## PE P-16:0_17:1

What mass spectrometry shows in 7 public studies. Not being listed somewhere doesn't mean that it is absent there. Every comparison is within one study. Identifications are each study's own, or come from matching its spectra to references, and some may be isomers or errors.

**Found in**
- right ventricle (Ovis aries): 2 studies
- 17CM98 cells (Canis lupus familiaris): 1 study
- Angus cells (Canis lupus familiaris): 1 study
- Bliley cells (Canis lupus familiaris): 1 study
- C2 cells (Canis lupus familiaris): 1 study
- CML10C2 cells (Canis lupus familiaris): 1 study
- CMT12 cells (Canis lupus familiaris): 1 study
- CMT27 cells (Canis lupus familiaris): 1 study
- CTAC cells (Canis lupus familiaris): 1 study
- Cindy-HSA cells (Canis lupus familiaris): 1 study
- D17 cells (Canis lupus familiaris): 1 study
- DH82 cells (Canis lupus familiaris): 1 study
- Den-HSA cells (Canis lupus familiaris): 1 study
- Jones cells (Canis lupus familiaris): 1 study
- Kinsey cells (Canis lupus familiaris): 1 study
- Nike cells (Canis lupus familiaris): 1 study
- OS24 cells (Canis lupus familiaris): 1 study
- OSA8 cells (Canis lupus familiaris): 1 study
- PARKS cells (Canis lupus familiaris): 1 study
- SB cells (Canis lupus familiaris): 1 study
- STSA-1 cells (Canis lupus familiaris): 1 study
- Tyler1 cells (Canis lupus familiaris): 1 study
- Tyler2 cells (Canis lupus familiaris): 1 study
- Yamane cells (Canis lupus familiaris): 1 study
- U2OS cells (Homo sapiens): 1 study
- MIA PaCa-2 cells (Homo sapiens): 1 study
- brain (Mus musculus): 1 study
- lung (Mus musculus): 1 study